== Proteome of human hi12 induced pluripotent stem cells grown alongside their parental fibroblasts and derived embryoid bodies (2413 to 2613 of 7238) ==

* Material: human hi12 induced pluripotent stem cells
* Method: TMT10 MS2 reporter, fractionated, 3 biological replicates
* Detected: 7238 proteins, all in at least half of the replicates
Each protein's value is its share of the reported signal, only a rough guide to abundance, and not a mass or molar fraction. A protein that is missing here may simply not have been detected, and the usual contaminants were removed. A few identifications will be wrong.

rank,symbol,amount (%)
2413,HMBS,0.012
2414,KRI1,0.012
2415,ABRACL,0.012
2416,NUP37,0.012
2417,LACTB2,0.012
2418,PLXNA1,0.012
2419,NDUFAF4,0.012
2420,SPIN1,0.012
2421,PACSIN3,0.012
2422,PSAP,0.012
2423,STAG1,0.012
2424,MPDZ,0.012
2425,ATAD2,0.012
2426,KATNA1,0.012
2427,PAPSS2,0.012
2428,IRF2BPL,0.012
2429,CLTB,0.012
2430,CORO1A,0.012
2431,SORBS1,0.012
2432,PPP1R21,0.011
2433,KIF7,0.011
2434,NKRF,0.011
2435,UBE2Z,0.011
2436,THOC7,0.011
2437,DAPK1,0.011
2438,SH3BP4,0.011
2439,ZC2HC1A,0.011
2440,SFSWAP,0.011
2441,ANAPC1,0.011
2442,KPNA3,0.011
2443,INF2,0.011
2444,MBTD1,0.011
2445,RAB5A,0.011
2446,ZC3HC1,0.011
2447,NOTCH3,0.011
2448,MPHOSPH8,0.011
2449,NPC2,0.011
2450,PRKD2,0.011
2451,CD46,0.011
2452,DNAAF2,0.011
2453,QNG1,0.011
2454,EPN1,0.011
2455,ISG20L2,0.011
2456,PTPN6,0.011
2457,MRPL43,0.011
2458,PGM2L1,0.011
2459,TRIP4,0.011
2460,MRPL37,0.011
2461,GEMIN2,0.011
2462,UQCRH,0.011
2463,CDC123,0.011
2464,TOR1AIP2,0.011
2465,TMA7,0.011
2466,NDUFV2,0.011
2467,TP53I3,0.011
2468,FARP1,0.011
2469,WDR82,0.011
2470,SRPK2,0.011
2471,FAM114A2,0.011
2472,KIF1B,0.011
2473,PICALM,0.011
2474,CDC34,0.011
2475,ARHGAP17,0.011
2476,ATG3,0.011
2477,RAB14,0.011
2478,RALA,0.011
2479,STRN4,0.011
2480,CUL5,0.011
2481,RAB35,0.011
2482,CCDC137,0.011
2483,SENP6,0.011
2484,DPH5,0.011
2485,CENPV,0.011
2486,MIPEP,0.011
2487,RWDD1,0.011
2488,S100A10,0.011
2489,LLGL2,0.011
2490,RPS6KA3,0.011
2491,PPHLN1,0.011
2492,PPP3CA,0.011
2493,SESTD1,0.011
2494,SAR1A,0.011
2495,GINS3,0.011
2496,DUS2,0.011
2497,NDUFA10,0.011
2498,CDK13,0.011
2499,SRPK1,0.011
2500,DNAJB11,0.011
2501,NCAPD3,0.011
2502,RNF31,0.011
2503,TDP1,0.011
2504,CIRBP,0.011
2505,INTS3,0.011
2506,DHX8,0.011
2507,ZW10,0.011
2508,PIK3C3,0.011
2509,SPCS2,0.011
2510,WIZ,0.011
2511,SRRM1,0.011
2512,LTV1,0.011
2513,CWC27,0.011
2514,NF2,0.011
2515,AVEN,0.011
2516,SEC61A1,0.011
2517,ILVBL,0.011
2518,CRYZ,0.011
2519,CMAS,0.011
2520,TOE1,0.011
2521,SUMO1,0.011
2522,POLR2C,0.011
2523,SPAG7,0.011
2524,CASK,0.011
2525,MICALL1,0.011
2526,CTBP2,0.011
2527,UIMC1,0.011
2528,OSBPL1A,0.011
2529,AGK,0.011
2530,NDUFB10,0.011
2531,ATP6V0D1,0.011
2532,DHCR7,0.011
2533,CCDC59,0.011
2534,SRGAP2/SRGAP2B,0.011
2535,TXNDC17,0.011
2536,POLA2,0.011
2537,FCF1,0.011
2538,RAP1GDS1,0.011
2539,FBXO30,0.011
2540,DAB2,0.011
2541,MEPCE,0.011
2542,DENR,0.011
2543,GABPA,0.011
2544,FRAS1,0.011
2545,SEC11A,0.011
2546,CYCS,0.011
2547,GIT1,0.011
2548,NAE1,0.011
2549,ILF2,0.011
2550,NSUN5,0.011
2551,SPRYD4,0.011
2552,FOXO1,0.011
2553,RBM8A,0.011
2554,RPL9,0.011
2555,PIH1D1,0.011
2556,PCCA,0.011
2557,BICD1,0.011
2558,EIF1,0.011
2559,ACBD3,0.011
2560,KIAA1143,0.011
2561,SOD2,0.011
2562,TRAF2,0.011
2563,RABGEF1,0.011
2564,KIF22,0.011
2565,KCMF1,0.011
2566,TELO2,0.011
2567,PPP1R8,0.011
2568,CTCF,0.011
2569,EIF4E,0.011
2570,DNAJB14,0.011
2571,PDCD10,0.011
2572,SYNRG,0.011
2573,AP1M1,0.011
2574,PCBP1,0.011
2575,GLYR1,0.011
2576,PRODH,0.011
2577,MRPL17,0.011
2578,PIP4K2C,0.011
2579,LYPLA1,0.011
2580,GNB2,0.011
2581,PHLDB2,0.011
2582,NT5DC2,0.011
2583,NT5C3A,0.011
2584,COL18A1,0.011
2585,DARS2,0.011
2586,HMG20A,0.011
2587,TADA3,0.011
2588,GET4,0.011
2589,GNE,0.011
2590,GATD3,0.011
2591,MRPS34,0.011
2592,RIPK1,0.011
2593,MAP2K7,0.011
2594,POLR2E,0.011
2595,SNU13,0.011
2596,ATM,0.011
2597,SMAD5/SMAD1,0.011
2598,PPIL2,0.011
2599,CDC7,0.011
2600,PHACTR4,0.011
2601,STK10,0.011
2602,NDUFA4,0.011
2603,PSMD5,0.011
2604,TFIP11,0.011
2605,STRIP1,0.011
2606,CCDC50,0.011
2607,TSC2,0.011
2608,WDR74,0.011
2609,ACTR1A,0.011
2610,OSBPL10,0.011
2611,KNSTRN,0.011
2612,FNBP1,0.011
2613,POGLUT2,0.011